**PAL4, Phenylalanine ammonia-lyase 4, Arabidopsis thaliana [Q9SS45]**

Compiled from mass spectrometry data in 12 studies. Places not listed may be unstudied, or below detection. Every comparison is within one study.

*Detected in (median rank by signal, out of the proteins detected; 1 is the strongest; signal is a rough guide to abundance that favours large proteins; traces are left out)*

- seed — no. 3300 of 7800 (1 study)
- root — no. 3400 of 7100 (4 studies, 460 to 4600)

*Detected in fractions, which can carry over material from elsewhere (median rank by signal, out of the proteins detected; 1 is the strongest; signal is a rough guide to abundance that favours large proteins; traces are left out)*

- hypocotyl, cytosol — no. 660 of 2900 (1 study)

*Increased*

- 300 mM mannitol vs control, 24 h, in roots of Arabidopsis thaliana Col-0 seedlings: 2.2-fold (n=4)
- G. diazotrophicus PAL5 volatiles (21 days) vs no volatiles, in roots of Arabidopsis thaliana seedlings: 1.9-fold (n=3)
- 24 h white light vs 0 h (etiolated), in whole seedlings of Arabidopsis thaliana Col-0 grown 3 days in the dark: 1.5-fold (n=3)
- nitrogen starvation vs control with nitrogen, in Arabidopsis thaliana Col-0 plants: 4.7-fold (n=4)
- nitrogen starvation vs control with nitrogen, in atg5 knockout, in Arabidopsis thaliana plants: 4.9-fold (n=4)
- nitrogen starvation vs control with nitrogen, in atg7 knockout, in Arabidopsis thaliana plants: 5.3-fold (n=4)
- nitrogen starvation vs control with nitrogen, in atg8 nine-gene mutant, in Arabidopsis thaliana plants: 3-fold (n=4)

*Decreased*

- 10 mM KNO3 vs 1 mM KNO3, in Col-0 wild type, in roots of 11-day-old Arabidopsis thaliana seedlings: 2.1-fold (n=4)
- 10 mM KNO3 vs 1 mM KNO3, in anac mutant, in roots of 11-day-old Arabidopsis thaliana seedlings: 2.1-fold (n=3)
- imbibed (48 h) vs after-ripened seeds, monosomal fraction, in seeds of Arabidopsis thaliana accession Cvi-0: 7-fold (n=3)

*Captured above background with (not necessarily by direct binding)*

- BIN2-YFP-TurboID vs YFP-YFP-TurboID proximity labeling, in transgenic Arabidopsis thaliana seedlings expressing TurboID fusions, grown 16 days on 14N or 15N medium: 4.2-fold (n=2)
- TurboID-YFP-REM1.2 vs Col-0 without TurboID, both in 0.5 M sorbitol for 15 min, in streptavidin pull-downs of biotinylated proteins from five-day-old Arabidopsis thaliana seedlings: quantified only in REM1.2 sorbitol (n=3)